# PSMD13 26S proteasome non-ATPase regulatory subunit 13, Felis catus

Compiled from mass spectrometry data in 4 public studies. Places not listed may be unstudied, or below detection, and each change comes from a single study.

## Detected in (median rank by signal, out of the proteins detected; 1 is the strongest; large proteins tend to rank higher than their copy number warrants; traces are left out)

• renal medulla	#440 of 2400 (1 study)
• renal cortex	#600 of 2600 (1 study)
• oocytes	#1200 of 3200 (1 study)
• skeletal muscle	#940 of 2100 (1 study)
• blood serum	#920 of 1600 (1 study)